Chloroform-methanol-like kernel proteins of the durum wheat landrace Russello compared with the cultivar Simeto

Mature kernels of Russello, an old Sicilian durum wheat landrace, were compared with kernels of Simeto, a widely grown modern Italian durum cultivar bred after the Green Revolution. Flour was extracted in a salt buffer, and the proteins that stayed soluble in methanol were recovered with acetone. This CM-like fraction is rich in alpha-amylase/trypsin inhibitors, lipid-transfer proteins and some prolamins.

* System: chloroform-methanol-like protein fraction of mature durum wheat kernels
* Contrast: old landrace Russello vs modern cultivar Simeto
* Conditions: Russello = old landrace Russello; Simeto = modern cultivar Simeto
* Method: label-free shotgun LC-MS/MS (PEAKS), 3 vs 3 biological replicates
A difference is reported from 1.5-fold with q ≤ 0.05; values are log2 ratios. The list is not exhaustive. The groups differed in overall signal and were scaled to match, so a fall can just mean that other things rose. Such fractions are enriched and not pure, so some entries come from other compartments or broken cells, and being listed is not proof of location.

Of 69 proteins compared, 3 were higher and 1 lower in “Russello” than in “Simeto”.

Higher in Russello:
* P10385 (Glutenin, low molecular weight subunit)  +3.6, 3/3 agree

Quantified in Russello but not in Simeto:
* Q43723 (Trypsin/alpha-amylase inhibitor CMX1/CMX3)  3/3 replicates
* P04730 (Gamma-gliadin)  3/3 replicates

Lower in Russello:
* AVNLB (Avenin-like b1) [Q2A783]  -4.3, 3/3 agree

Most of the differing proteins are prolamins: a low-molecular-weight glutenin subunit is higher in Russello, a gamma-gliadin is detected only in Russello, and avenin-like b1 is lower. The alpha-amylase/trypsin inhibitor CMX1/CMX3 is also detected only in Russello. These are products of polymorphic multigene families whose alleles differ among cultivars, and a single landrace and a single cultivar cannot stand for old versus modern wheat in general.